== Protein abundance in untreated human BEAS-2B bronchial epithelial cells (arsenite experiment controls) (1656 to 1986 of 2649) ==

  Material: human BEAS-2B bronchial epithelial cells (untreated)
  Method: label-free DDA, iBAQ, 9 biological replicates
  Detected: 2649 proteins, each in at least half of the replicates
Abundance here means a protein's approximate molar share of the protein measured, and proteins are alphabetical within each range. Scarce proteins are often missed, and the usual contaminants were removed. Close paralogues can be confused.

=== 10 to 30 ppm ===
{"Symbol": "AAMP", "Protein": "Angio-associated migratory cell protein"}
{"Symbol": "ABCF2", "Protein": "ATP-binding cassette sub-family F member 2"}
{"Symbol": "ACAA2", "Protein": "3-ketoacyl-CoA thiolase, mitochondrial"}
{"Symbol": "ACBD3", "Protein": "Golgi resident protein GCP60"}
{"Symbol": "ACOT1/ACOT2", "Protein": "Acyl-coenzyme A thioesterase 1"}
{"Symbol": "ACSL4", "Protein": "Long-chain-fatty-acid--CoA ligase 4"}
{"Symbol": "ADD3", "Protein": "Gamma-adducin"}
{"Symbol": "ADPRS", "Protein": "ADP-ribosylhydrolase ARH3"}
{"Symbol": "AIDA", "Protein": "Axin interactor, dorsalization-associated protein"}
{"Symbol": "AKAP12", "Protein": "A-kinase anchor protein 12"}
{"Symbol": "ALDH6A1", "Protein": "Methylmalonate-semialdehyde/malonate-semialdehyde dehydrogenase [acylating], mitochondrial"}
{"Symbol": "AP1M1", "Protein": "AP-1 complex subunit mu-1"}
{"Symbol": "APOL2", "Protein": "Apolipoprotein L2"}
{"Symbol": "APP", "Protein": "Amyloid-beta precursor protein"}
{"Symbol": "APRT", "Protein": "Adenine phosphoribosyltransferase"}
{"Symbol": "ARFGAP3", "Protein": "ADP-ribosylation factor GTPase-activating protein 3"}
{"Symbol": "ARHGAP1", "Protein": "Rho GTPase-activating protein 1"}
{"Symbol": "ASMTL", "Protein": "Probable bifunctional dTTP/UTP pyrophosphatase/methyltransferase protein"}
{"Symbol": "ASNS", "Protein": "Asparagine synthetase [glutamine-hydrolyzing]"}
{"Symbol": "ATAD3A", "Protein": "ATPase family AAA domain-containing protein 3A"}
{"Symbol": "ATP6V0A1", "Protein": "V-type proton ATPase 116 kDa subunit a 1"}
{"Symbol": "ATP6V1C1", "Protein": "V-type proton ATPase subunit C 1"}
{"Symbol": "ATP6V1D", "Protein": "V-type proton ATPase subunit D"}
{"Symbol": "ATXN2", "Protein": "Ataxin-2"}
{"Symbol": "ATXN2L", "Protein": "Ataxin-2-like protein"}
{"Symbol": "AURKB", "Protein": "Aurora kinase B"}
{"Symbol": "B4DLN1", "Protein": "Mitochondrial dicarboxylate carrier"}
{"Symbol": "BACC1", "Protein": "BPTF-associated chromatin complex component 1"}
{"Symbol": "BAK1", "Protein": "Bcl-2 homologous antagonist/killer"}
{"Symbol": "BIN1", "Protein": "Myc box-dependent-interacting protein 1"}
{"Symbol": "BNIP1", "Protein": "Vesicle transport protein SEC20"}
{"Symbol": "BPNT1", "Protein": "3'(2'),5'-bisphosphate nucleotidase 1"}
{"Symbol": "BRD2", "Protein": "Bromodomain-containing protein 2"}
{"Symbol": "C1orf50", "Protein": "Uncharacterized protein C1orf50"}
{"Symbol": "CASP3", "Protein": "Caspase-3"}
{"Symbol": "CCAR1", "Protein": "Cell division cycle and apoptosis regulator protein 1"}
{"Symbol": "CCDC47", "Protein": "PAT complex subunit CCDC47"}
{"Symbol": "CCDC6", "Protein": "Coiled-coil domain-containing protein 6"}
{"Symbol": "CD276", "Protein": "CD276 antigen"}
{"Symbol": "CD2BP2", "Protein": "CD2 antigen cytoplasmic tail-binding protein 2"}
{"Symbol": "CDH2/CDH4", "Protein": "Cadherin-2"}
{"Symbol": "CENPV", "Protein": "Centromere protein V"}
{"Symbol": "CHD4", "Protein": "Chromodomain-helicase-DNA-binding protein 4"}
{"Symbol": "CHID1", "Protein": "Chitinase domain-containing protein 1"}
{"Symbol": "CHMP6", "Protein": "Charged multivesicular body protein 6"}
{"Symbol": "CKAP2", "Protein": "Cytoskeleton-associated protein 2"}
{"Symbol": "CKAP5", "Protein": "Cytoskeleton-associated protein 5"}
{"Symbol": "CLINT1", "Protein": "Clathrin interactor 1"}
{"Symbol": "CLPTM1", "Protein": "Putative lipid scramblase CLPTM1"}
{"Symbol": "CMAS", "Protein": "N-acylneuraminate cytidylyltransferase"}
{"Symbol": "COL1A2", "Protein": "Collagen alpha-2(I) chain"}
{"Symbol": "COPS7A", "Protein": "COP9 signalosome complex subunit 7a"}
{"Symbol": "CPEB4", "Protein": "Cytoplasmic polyadenylation element-binding protein 4"}
{"Symbol": "CPNE1", "Protein": "Copine-1"}
{"Symbol": "CRK", "Protein": "Adapter molecule crk"}
{"Symbol": "CRLF3", "Protein": "Cytokine receptor-like factor 3"}
{"Symbol": "CRTAP", "Protein": "Cartilage-associated protein"}
{"Symbol": "CRYZ", "Protein": "Quinone oxidoreductase"}
{"Symbol": "CSNK2A2", "Protein": "Casein kinase II subunit alpha'"}
{"Symbol": "CSTF3", "Protein": "Cleavage stimulation factor subunit 3"}
{"Symbol": "CTBP1", "Protein": "C-terminal-binding protein 1"}
{"Symbol": "CYFIP1/CYFIP2", "Protein": "Cytoplasmic FMR1-interacting protein 1"}
{"Symbol": "CYP4X1", "Protein": "Cytochrome P450 4X1"}
{"Symbol": "DAP3", "Protein": "Small ribosomal subunit protein mS29"}
{"Symbol": "DCK", "Protein": "Deoxycytidine kinase"}
{"Symbol": "DDX18", "Protein": "ATP-dependent RNA helicase DDX18"}
{"Symbol": "DDX23", "Protein": "Probable ATP-dependent RNA helicase DDX23"}
{"Symbol": "DDX27", "Protein": "Probable ATP-dependent RNA helicase DDX27"}
{"Symbol": "DDX42", "Protein": "ATP-dependent RNA helicase DDX42"}
{"Symbol": "DDX46", "Protein": "Probable ATP-dependent RNA helicase DDX46"}
{"Symbol": "DDX47", "Protein": "Probable ATP-dependent RNA helicase DDX47"}
{"Symbol": "DDX56", "Protein": "Probable ATP-dependent RNA helicase DDX56"}
{"Symbol": "DHRS1", "Protein": "Dehydrogenase/reductase SDR family member 1"}
{"Symbol": "DIS3", "Protein": "Exosome complex exonuclease RRP44"}
{"Symbol": "DKC1", "Protein": "H/ACA ribonucleoprotein complex subunit DKC1"}
{"Symbol": "DLG1", "Protein": "Disks large homolog 1"}
{"Symbol": "DNAJB4", "Protein": "DnaJ homolog subfamily B member 4"}
{"Symbol": "DNAJC17", "Protein": "DnaJ homolog subfamily C member 17"}
{"Symbol": "DNAJC2", "Protein": "DnaJ homolog subfamily C member 2"}
{"Symbol": "DNAJC3", "Protein": "DnaJ homolog subfamily C member 3"}
{"Symbol": "DNM1L", "Protein": "Dynamin-1-like protein"}
{"Symbol": "DPF2", "Protein": "Zinc finger protein ubi-d4"}
{"Symbol": "DPP3", "Protein": "Dipeptidyl peptidase 3"}
{"Symbol": "DRG2", "Protein": "Developmentally-regulated GTP-binding protein 2"}
{"Symbol": "DYNC1I2", "Protein": "Cytoplasmic dynein 1 intermediate chain 2"}
{"Symbol": "DYNC1LI1", "Protein": "Cytoplasmic dynein 1 light intermediate chain 1"}
{"Symbol": "ECE1", "Protein": "Endothelin-converting enzyme 1"}
{"Symbol": "EDC4", "Protein": "Enhancer of mRNA-decapping protein 4"}
{"Symbol": "EDIL3", "Protein": "EGF-like repeat and discoidin I-like domain-containing protein 3"}
{"Symbol": "EHD4", "Protein": "EH domain-containing protein 4"}
{"Symbol": "EIF2B2", "Protein": "Translation initiation factor eIF2B subunit beta"}
{"Symbol": "EIF5B", "Protein": "Eukaryotic translation initiation factor 5B"}
{"Symbol": "EMC1", "Protein": "ER membrane protein complex subunit 1"}
{"Symbol": "EMC10", "Protein": "ER membrane protein complex subunit 10"}
{"Symbol": "EPHA2", "Protein": "Ephrin type-A receptor 2"}
{"Symbol": "EPS15L1", "Protein": "Epidermal growth factor receptor substrate 15-like 1"}
{"Symbol": "ERC1", "Protein": "ELKS/Rab6-interacting/CAST family member 1"}
{"Symbol": "ESYT2", "Protein": "Extended synaptotagmin-2"}
{"Symbol": "EWSR1", "Protein": "RNA-binding protein EWS"}
{"Symbol": "EXOC1", "Protein": "Exocyst complex component 1"}
{"Symbol": "FADS1", "Protein": "Acyl-CoA (8-3)-desaturase"}
{"Symbol": "FAM111A", "Protein": "Serine protease FAM111A"}
{"Symbol": "FAM114A1", "Protein": "Protein NOXP20"}
{"Symbol": "FAM114A2", "Protein": "Protein FAM114A2"}
{"Symbol": "FDXR", "Protein": "NADPH:adrenodoxin oxidoreductase, mitochondrial"}
{"Symbol": "FIS1", "Protein": "Mitochondrial fission 1 protein"}
{"Symbol": "FLII", "Protein": "Protein flightless-1 homolog"}
{"Symbol": "FMR1", "Protein": "Fragile X messenger ribonucleoprotein 1"}
{"Symbol": "FXR2", "Protein": "RNA-binding protein FXR2"}
{"Symbol": "G3BP2", "Protein": "Ras GTPase-activating protein-binding protein 2"}
{"Symbol": "GATAD2B", "Protein": "Transcriptional repressor p66-beta"}
{"Symbol": "GATD3", "Protein": "Glutamine amidotransferase-like class 1 domain-containing protein 3, mitochondrial"}
{"Symbol": "GJA1", "Protein": "Gap junction alpha-1 protein"}
{"Symbol": "GLOD4", "Protein": "Glyoxalase domain-containing protein 4"}
{"Symbol": "GMDS", "Protein": "GDP-mannose 4,6 dehydratase"}
{"Symbol": "GMPR", "Protein": "GMP reductase 1"}
{"Symbol": "GNA11", "Protein": "Guanine nucleotide-binding protein subunit alpha-11"}
{"Symbol": "GNL2", "Protein": "Nucleolar GTP-binding protein 2"}
{"Symbol": "GOLGA2", "Protein": "Golgin subfamily A member 2"}
{"Symbol": "GOSR2", "Protein": "Golgi SNAP receptor complex member 2"}
{"Symbol": "GOT1", "Protein": "Aspartate aminotransferase, cytoplasmic"}
{"Symbol": "GRPEL1", "Protein": "GrpE protein homolog 1, mitochondrial"}
{"Symbol": "GRSF1", "Protein": "G-rich sequence factor 1"}
{"Symbol": "GTF2F1", "Protein": "General transcription factor IIF subunit 1"}
{"Symbol": "GTPBP1", "Protein": "GTP-binding protein 1"}
{"Symbol": "HEXA", "Protein": "Beta-hexosaminidase subunit alpha"}
{"Symbol": "HMBS", "Protein": "Porphobilinogen deaminase"}
{"Symbol": "HNRNPUL1", "Protein": "Heterogeneous nuclear ribonucleoprotein U-like protein 1"}
{"Symbol": "HSPA4L", "Protein": "Heat shock 70 kDa protein 4L"}
{"Symbol": "IARS2", "Protein": "Isoleucine--tRNA ligase, mitochondrial"}
{"Symbol": "IFI16", "Protein": "Gamma-interferon-inducible protein 16"}
{"Symbol": "IFI35", "Protein": "Interferon-induced 35 kDa protein"}
{"Symbol": "IGBP1", "Protein": "Immunoglobulin-binding protein 1"}
{"Symbol": "IKBKG", "Protein": "NF-kappa-B essential modulator"}
{"Symbol": "IPO4", "Protein": "Importin-4"}
{"Symbol": "ITGA5", "Protein": "Integrin alpha-5"}
{"Symbol": "KIF23", "Protein": "Kinesin-like protein KIF23"}
{"Symbol": "KIF4A", "Protein": "Chromosome-associated kinesin KIF4A"}
{"Symbol": "KIFBP", "Protein": "KIF-binding protein"}
{"Symbol": "KIFC1", "Protein": "Kinesin-like protein KIFC1"}
{"Symbol": "KYAT3", "Protein": "Kynurenine--oxoglutarate transaminase 3"}
{"Symbol": "LARP1", "Protein": "La-related protein 1"}
{"Symbol": "LIMS1", "Protein": "LIM and senescent cell antigen-like-containing domain protein 1"}
{"Symbol": "LNPK", "Protein": "Endoplasmic reticulum junction formation protein lunapark"}
{"Symbol": "LSM4", "Protein": "U6 snRNA-associated Sm-like protein LSm4"}
{"Symbol": "MAGED2", "Protein": "Melanoma-associated antigen D2"}
{"Symbol": "MAK16", "Protein": "Protein MAK16 homolog"}
{"Symbol": "MAOA", "Protein": "Amine oxidase [flavin-containing] A"}
{"Symbol": "MAP7D1", "Protein": "MAP7 domain-containing protein 1"}
{"Symbol": "MBD3", "Protein": "Methyl-CpG-binding domain protein 3"}
{"Symbol": "ME2", "Protein": "NAD-dependent malic enzyme, mitochondrial"}
{"Symbol": "METAP2", "Protein": "Methionine aminopeptidase 2"}
{"Symbol": "MFF", "Protein": "Mitochondrial fission factor"}
{"Symbol": "MGAT1", "Protein": "Alpha-1,3-mannosyl-glycoprotein 2-beta-N-acetylglucosaminyltransferase"}
{"Symbol": "MKI67", "Protein": "Proliferation marker protein Ki-67"}
{"Symbol": "MMUT", "Protein": "Methylmalonyl-CoA mutase, mitochondrial"}
{"Symbol": "MPI", "Protein": "Mannose-6-phosphate isomerase"}
{"Symbol": "MRE11", "Protein": "Double-strand break repair protein MRE11"}
{"Symbol": "MRI1", "Protein": "Methylthioribose-1-phosphate isomerase"}
{"Symbol": "MRPL2", "Protein": "Large ribosomal subunit protein uL2m"}
{"Symbol": "MRPL40", "Protein": "Large ribosomal subunit protein mL40"}
{"Symbol": "MRPL44", "Protein": "Large ribosomal subunit protein mL44"}
{"Symbol": "MRPL46", "Protein": "Large ribosomal subunit protein mL46"}
{"Symbol": "MRPS17", "Protein": "Small ribosomal subunit protein uS17m"}
{"Symbol": "MRPS22", "Protein": "Small ribosomal subunit protein mS22"}
{"Symbol": "MRPS7", "Protein": "Small ribosomal subunit protein uS7m"}
{"Symbol": "MTARC2/MTARC1", "Protein": "Mitochondrial amidoxime reducing component 2"}
{"Symbol": "MTREX", "Protein": "Exosome RNA helicase MTR4"}
{"Symbol": "MVB12A", "Protein": "Multivesicular body subunit 12A"}
{"Symbol": "NAA15", "Protein": "N-alpha-acetyltransferase 15, NatA auxiliary subunit"}
{"Symbol": "NAMPT", "Protein": "Nicotinamide phosphoribosyltransferase"}
{"Symbol": "NAT10", "Protein": "RNA cytidine acetyltransferase"}
{"Symbol": "NCAPD3", "Protein": "Condensin-2 complex subunit D3"}
{"Symbol": "NCBP1", "Protein": "Nuclear cap-binding protein subunit 1"}
{"Symbol": "NCKAP1", "Protein": "Nck-associated protein 1"}
{"Symbol": "NIBAN2", "Protein": "Protein Niban 2"}
{"Symbol": "NOB1", "Protein": "RNA-binding protein NOB1"}
{"Symbol": "NOSIP", "Protein": "Nitric oxide synthase-interacting protein"}
{"Symbol": "NPC1", "Protein": "NPC intracellular cholesterol transporter 1"}
{"Symbol": "NPLOC4", "Protein": "Nuclear protein localization protein 4 homolog"}
{"Symbol": "NPTN", "Protein": "Neuroplastin"}
{"Symbol": "NT5E", "Protein": "5'-nucleotidase"}
{"Symbol": "NUDCD1", "Protein": "NudC domain-containing protein 1"}
{"Symbol": "NUF2", "Protein": "Kinetochore protein Nuf2"}
{"Symbol": "NUP58", "Protein": "Nucleoporin p58/p45"}
{"Symbol": "NUP85", "Protein": "Nuclear pore complex protein Nup85"}
{"Symbol": "NXF1", "Protein": "Nuclear RNA export factor 1"}
{"Symbol": "OCLN", "Protein": "Occludin"}
{"Symbol": "OGT", "Protein": "UDP-N-acetylglucosamine--peptide N-acetylglucosaminyltransferase 110 kDa subunit"}
{"Symbol": "OPA1", "Protein": "Dynamin-like GTPase OPA1, mitochondrial"}
{"Symbol": "PABPC4", "Protein": "Polyadenylate-binding protein 4"}
{"Symbol": "PACSIN2", "Protein": "Protein kinase C and casein kinase substrate in neurons protein 2"}
{"Symbol": "PALLD", "Protein": "Palladin"}
{"Symbol": "PDE12", "Protein": "2',5'-phosphodiesterase 12"}
{"Symbol": "PDHX", "Protein": "Pyruvate dehydrogenase protein X component, mitochondrial"}
{"Symbol": "PDIA5", "Protein": "Protein disulfide-isomerase A5"}
{"Symbol": "PDLIM5", "Protein": "PDZ and LIM domain protein 5"}
{"Symbol": "PELP1", "Protein": "Proline-, glutamic acid- and leucine-rich protein 1"}
{"Symbol": "PEPD", "Protein": "Xaa-Pro dipeptidase"}
{"Symbol": "PEX19", "Protein": "Peroxisomal biogenesis factor 19"}
{"Symbol": "PFAS", "Protein": "Phosphoribosylformylglycinamidine synthase"}
{"Symbol": "PGAM5", "Protein": "Serine/threonine-protein phosphatase PGAM5, mitochondrial"}
{"Symbol": "PHF6", "Protein": "PHD finger protein 6"}
{"Symbol": "PLOD3", "Protein": "Multifunctional procollagen lysine hydroxylase and glycosyltransferase LH3"}
{"Symbol": "PLRG1", "Protein": "Pleiotropic regulator 1"}
{"Symbol": "PML", "Protein": "Protein PML"}
{"Symbol": "PNN", "Protein": "Pinin"}
{"Symbol": "POLD3", "Protein": "DNA polymerase delta subunit 3"}
{"Symbol": "POLE4", "Protein": "DNA polymerase epsilon subunit 4"}
{"Symbol": "POLR1C", "Protein": "DNA-directed RNA polymerases I and III subunit RPAC1"}
{"Symbol": "POLR2C", "Protein": "DNA-directed RNA polymerase II subunit RPB3"}
{"Symbol": "PON2", "Protein": "Serum paraoxonase/arylesterase 2"}
{"Symbol": "PPIG", "Protein": "Peptidyl-prolyl cis-trans isomerase G"}
{"Symbol": "PPIL4", "Protein": "Peptidyl-prolyl cis-trans isomerase-like 4"}
{"Symbol": "PPP1R12A", "Protein": "Protein phosphatase 1 regulatory subunit 12A"}
{"Symbol": "PPP1R18", "Protein": "Phostensin"}
{"Symbol": "PPP4R2", "Protein": "Serine/threonine-protein phosphatase 4 regulatory subunit 2"}
{"Symbol": "PPP5C", "Protein": "Serine/threonine-protein phosphatase 5"}
{"Symbol": "PREP", "Protein": "Prolyl endopeptidase"}
{"Symbol": "PRKCA", "Protein": "Protein kinase C alpha type"}
{"Symbol": "PRMT3", "Protein": "Protein arginine N-methyltransferase 3"}
{"Symbol": "PRP4K", "Protein": "Serine/threonine-protein kinase PRP4 homolog"}
{"Symbol": "PRPF3", "Protein": "U4/U6 small nuclear ribonucleoprotein Prp3"}
{"Symbol": "PRPF4", "Protein": "U4/U6 small nuclear ribonucleoprotein Prp4"}
{"Symbol": "PRPF40A", "Protein": "Pre-mRNA-processing factor 40 homolog A"}
{"Symbol": "PRPF8", "Protein": "Pre-mRNA-processing-splicing factor 8"}
{"Symbol": "PRR14L", "Protein": "Protein PRR14L"}
{"Symbol": "PSPC1", "Protein": "Paraspeckle component 1"}
{"Symbol": "PVR", "Protein": "Poliovirus receptor"}
{"Symbol": "PYCARD", "Protein": "Apoptosis-associated speck-like protein containing a CARD"}
{"Symbol": "PYCR2", "Protein": "Pyrroline-5-carboxylate reductase 2"}
{"Symbol": "QDPR", "Protein": "Dihydropteridine reductase"}
{"Symbol": "RAB32", "Protein": "Ras-related protein Rab-32"}
{"Symbol": "RAB3GAP1", "Protein": "Rab3 GTPase-activating protein catalytic subunit"}
{"Symbol": "RAB6D", "Protein": "Ras-related protein Rab-6D"}
{"Symbol": "RACGAP1", "Protein": "Rac GTPase-activating protein 1"}
{"Symbol": "RANBP3", "Protein": "Ran-binding protein 3"}
{"Symbol": "RANBP9", "Protein": "Ran-binding protein 9"}
{"Symbol": "RAVER1", "Protein": "Ribonucleoprotein PTB-binding 1"}
{"Symbol": "RBM12", "Protein": "RNA-binding protein 12"}
{"Symbol": "RBM25", "Protein": "RNA-binding protein 25"}
{"Symbol": "RECQL", "Protein": "ATP-dependent DNA helicase Q1"}
{"Symbol": "RFC2", "Protein": "Replication factor C subunit 2"}
{"Symbol": "RFC3", "Protein": "Replication factor C subunit 3"}
{"Symbol": "RFC4", "Protein": "Replication factor C subunit 4"}
{"Symbol": "RNF20", "Protein": "E3 ubiquitin-protein ligase BRE1A"}
{"Symbol": "RNF40", "Protein": "E3 ubiquitin-protein ligase BRE1B"}
{"Symbol": "RNF5", "Protein": "E3 ubiquitin-protein ligase RNF5"}
{"Symbol": "RPAP3", "Protein": "RNA polymerase II-associated protein 3"}
{"Symbol": "RPP30", "Protein": "Ribonuclease P protein subunit p30"}
{"Symbol": "RPS6KA1", "Protein": "Ribosomal protein S6 kinase alpha-1"}
{"Symbol": "RRP15", "Protein": "RRP15-like protein"}
{"Symbol": "RRP1B", "Protein": "Ribosomal RNA processing protein 1 homolog B"}
{"Symbol": "RTF2", "Protein": "Replication termination factor 2"}
{"Symbol": "SAMHD1", "Protein": "Deoxynucleoside triphosphate triphosphohydrolase SAMHD1"}
{"Symbol": "SAMM50", "Protein": "Sorting and assembly machinery component 50 homolog"}
{"Symbol": "SAP30BP", "Protein": "SAP30-binding protein"}
{"Symbol": "SDHB", "Protein": "Succinate dehydrogenase [ubiquinone] iron-sulfur subunit, mitochondrial"}
{"Symbol": "SEC63", "Protein": "Translocation protein SEC63 homolog"}
{"Symbol": "SEPHS1", "Protein": "Selenide, water dikinase 1"}
{"Symbol": "SERPINB9", "Protein": "Serpin B9"}
{"Symbol": "SH3GLB1", "Protein": "Endophilin-B1"}
{"Symbol": "SKA3", "Protein": "Spindle and kinetochore-associated protein 3"}
{"Symbol": "SLC1A4", "Protein": "Neutral amino acid transporter A"}
{"Symbol": "SLC25A13", "Protein": "Electrogenic aspartate/glutamate antiporter SLC25A13, mitochondrial"}
{"Symbol": "SMARCA4", "Protein": "SWI/SNF-related matrix-associated actin-dependent regulator of chromatin subfamily A member 4"}
{"Symbol": "SMARCC2", "Protein": "SWI/SNF complex subunit SMARCC2"}
{"Symbol": "SMARCE1", "Protein": "SWI/SNF-related matrix-associated actin-dependent regulator of chromatin subfamily E member 1"}
{"Symbol": "SNAP29", "Protein": "Synaptosomal-associated protein 29"}
{"Symbol": "SNTB1", "Protein": "Beta-1-syntrophin"}
{"Symbol": "SNX8", "Protein": "Sorting nexin-8"}
{"Symbol": "SPAG9", "Protein": "C-Jun-amino-terminal kinase-interacting protein 4"}
{"Symbol": "SPATS2L", "Protein": "SPATS2-like protein"}
{"Symbol": "SPC25", "Protein": "Kinetochore protein Spc25"}
{"Symbol": "SPOUT1", "Protein": "28S rRNA (uridine-N(3))-methyltransferase"}
{"Symbol": "SQLE", "Protein": "Squalene monooxygenase"}
{"Symbol": "SRP68", "Protein": "Signal recognition particle subunit SRP68"}
{"Symbol": "SRPRA", "Protein": "Signal recognition particle receptor subunit alpha"}
{"Symbol": "SRRM2", "Protein": "Serine/arginine repetitive matrix protein 2"}
{"Symbol": "STAU1", "Protein": "Double-stranded RNA-binding protein Staufen homolog 1"}
{"Symbol": "STUB1", "Protein": "E3 ubiquitin-protein ligase CHIP"}
{"Symbol": "STX12", "Protein": "Syntaxin-12"}
{"Symbol": "STXBP2", "Protein": "Syntaxin-binding protein 2"}
{"Symbol": "SUPT5H", "Protein": "Transcription elongation factor SPT5"}
{"Symbol": "TBL1XR1", "Protein": "F-box-like/WD repeat-containing protein TBL1XR1"}
{"Symbol": "TES", "Protein": "Testin"}
{"Symbol": "TIGAR", "Protein": "Fructose-2,6-bisphosphatase TIGAR"}
{"Symbol": "TM9SF2", "Protein": "Transmembrane 9 superfamily member 2"}
{"Symbol": "TMEM245", "Protein": "Transmembrane protein 245"}
{"Symbol": "TMX2", "Protein": "Thioredoxin-related transmembrane protein 2"}
{"Symbol": "TNS3", "Protein": "Tensin-3"}
{"Symbol": "TOM1", "Protein": "Target of Myb1 membrane trafficking protein"}
{"Symbol": "TPP1", "Protein": "Tripeptidyl-peptidase 1"}
{"Symbol": "TRIM25", "Protein": "E3 ubiquitin/ISG15 ligase TRIM25"}
{"Symbol": "TSEN34", "Protein": "tRNA-splicing endonuclease subunit Sen34"}
{"Symbol": "TTYH3", "Protein": "Protein tweety homolog 3"}
{"Symbol": "TUBB2B", "Protein": "Tubulin beta-2B chain"}
{"Symbol": "TWF2", "Protein": "Twinfilin-2"}
{"Symbol": "TYMP", "Protein": "Thymidine phosphorylase"}
{"Symbol": "UBAP2", "Protein": "Ubiquitin-associated protein 2"}
{"Symbol": "UBE2K", "Protein": "Ubiquitin-conjugating enzyme E2 K"}
{"Symbol": "UBE2S", "Protein": "Ubiquitin-conjugating enzyme E2 S"}
{"Symbol": "UBE2Z", "Protein": "Ubiquitin-conjugating enzyme E2 Z"}
{"Symbol": "UBQLN2", "Protein": "Ubiquilin-2"}
{"Symbol": "UBTF", "Protein": "Nucleolar transcription factor 1"}
{"Symbol": "UGDH", "Protein": "UDP-glucose 6-dehydrogenase"}
{"Symbol": "UHRF1", "Protein": "E3 ubiquitin-protein ligase UHRF1"}
{"Symbol": "UNC45A", "Protein": "Protein unc-45 homolog A"}
{"Symbol": "UPF1", "Protein": "Regulator of nonsense transcripts 1"}
{"Symbol": "USO1", "Protein": "General vesicular transport factor p115"}
{"Symbol": "USP10", "Protein": "Ubiquitin carboxyl-terminal hydrolase 10"}
{"Symbol": "UTP14A/UTP14C", "Protein": "U3 small nucleolar RNA-associated protein 14 homolog A"}
{"Symbol": "UTP18", "Protein": "U3 small nucleolar RNA-associated protein 18 homolog"}
{"Symbol": "UTP3", "Protein": "Something about silencing protein 10"}
{"Symbol": "UTRN", "Protein": "Utrophin"}
{"Symbol": "VRK1", "Protein": "Serine/threonine-protein kinase VRK1"}
{"Symbol": "VTI1B", "Protein": "Vesicle transport through interaction with t-SNAREs homolog 1B"}
{"Symbol": "WBP11", "Protein": "WW domain-binding protein 11"}
{"Symbol": "WDR46", "Protein": "WD repeat-containing protein 46"}
{"Symbol": "WDR6", "Protein": "tRNA (34-2'-O)-methyltransferase regulator WDR6"}
{"Symbol": "XPNPEP1", "Protein": "Xaa-Pro aminopeptidase 1"}
{"Symbol": "XPO5", "Protein": "Exportin-5"}
{"Symbol": "XPO7", "Protein": "Exportin-7"}
{"Symbol": "XRN2", "Protein": "5'-3' exoribonuclease 2"}
{"Symbol": "YIPF3", "Protein": "Protein YIPF3"}
{"Symbol": "YME1L1", "Protein": "ATP-dependent zinc metalloprotease YME1L1"}
{"Symbol": "ZC3HAV1", "Protein": "Zinc finger CCCH-type antiviral protein 1"}
{"Symbol": "ZFP91", "Protein": "E3 ubiquitin-protein ligase ZFP91"}
{"Symbol": "ZFR", "Protein": "Zinc finger RNA-binding protein"}
{"Symbol": "ZNF185", "Protein": "Zinc finger protein 185"}
{"Symbol": "ZW10", "Protein": "Centromere/kinetochore protein zw10 homolog"}